Title: Drosophila melanogaster Galk (GH11113p)

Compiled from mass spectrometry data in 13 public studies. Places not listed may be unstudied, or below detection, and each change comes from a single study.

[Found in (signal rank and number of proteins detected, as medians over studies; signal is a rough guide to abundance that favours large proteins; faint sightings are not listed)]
male accessory gland  #340 of 1500 (1 study)
whole body  #530 of 3100 (3 studies, 470 to 780)
head  #720 of 5300 (3 studies, 700 to 1000)
female reproductive tract  #520 of 1700 (1 study)
larva  #1100 of 5100 (2 studies, 1000 to 1200)
prepupa  #1900 of 6900 (1 study)
testis  #1800 of 5700 (1 study)
midgut  #1100 of 1900 (2 studies, 660 to 1500)
S2R+ cells  #2800 of 4200 (1 study)

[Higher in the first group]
+2 h RPF vs 0 h RPF — midguts of w1118 Drosophila melanogaster animals — 1.8-fold (n=4)

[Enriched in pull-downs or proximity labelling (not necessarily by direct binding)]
Golgi Mgat2-TurboID vs cytosolic V5-TurboID labeling — NeutrAvidin pull-downs of biotinylated proteins from fat body of Drosophila melanogaster larvae 6 h after wing imaginal disc ablation — 3.1-fold (n=3)
ER BirA*G3-ER vs cytosolic V5-TurboID labeling — NeutrAvidin pull-downs of biotinylated proteins from fat body of Drosophila melanogaster larvae 6 h after wing imaginal disc ablation — 3.3-fold (n=3)
Golgi Mgat2-TurboID vs cytosolic V5-TurboID labeling — NeutrAvidin pull-downs of biotinylated proteins from fat body of Drosophila melanogaster larvae 0 h after wing imaginal disc ablation — 3-fold (n=3)
ER BirA*G3-ER vs cytosolic V5-TurboID labeling — NeutrAvidin pull-downs of biotinylated proteins from fat body of Drosophila melanogaster larvae 0 h after wing imaginal disc ablation — 2.7-fold (n=3)